FMP32 Protein FMP32, mitochondrial, Saccharomyces cerevisiae

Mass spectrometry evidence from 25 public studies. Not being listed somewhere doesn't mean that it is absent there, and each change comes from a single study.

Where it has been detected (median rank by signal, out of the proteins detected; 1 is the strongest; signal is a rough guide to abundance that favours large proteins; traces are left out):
colonies  rank 1100 of 2500 (1 study)
cultured cells  rank 1800 of 3800 (16 studies, middle half 1600 to 2500)

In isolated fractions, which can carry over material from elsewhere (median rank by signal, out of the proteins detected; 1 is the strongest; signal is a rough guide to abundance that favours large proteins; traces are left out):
cultured cells, mitochondria  rank 840 of 3300 (2 studies, 750 to 930)

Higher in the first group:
ups1Δ vs wild type — Saccharomyces cerevisiae cells grown in synthetic complete glucose medium — 3.6x (n=4)
ethanol vs glucose as carbon source, wild type — Saccharomyces cerevisiae cells — 2.3x (n=4)

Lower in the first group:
two-compartment scale-down system with glucose gradients vs single well-mixed chemostat — glucose-limited chemostat cultures of Saccharomyces cerevisiae CEN.PK113-7D — 1.5x (n=18)

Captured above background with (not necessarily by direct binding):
HA-PUB1 WT pull-down vs background control pull-down — anti-HA pull-downs from Saccharomyces cerevisiae cell lysates — 4.3x (n=5)
V5-tagged fmp-named bait pull-down vs empty vector pull-down — anti-V5 pull-downs from mitochondria of yeast deletion strains (first bait-gene pair, fmp-named) — 30000x (n=3)
DestniID-Odc1 proximity labeling vs empty-vector control — streptavidin pull-downs of desthiobiotin-labeled proteins from Saccharomyces cerevisiae cells — 3.3x (n=3)
Phb2-FLAG pull-down vs untagged wild-type control, LDS elution — anti-FLAG pull-downs from lysed mitochondria of Saccharomyces cerevisiae — 2.7x (n=3)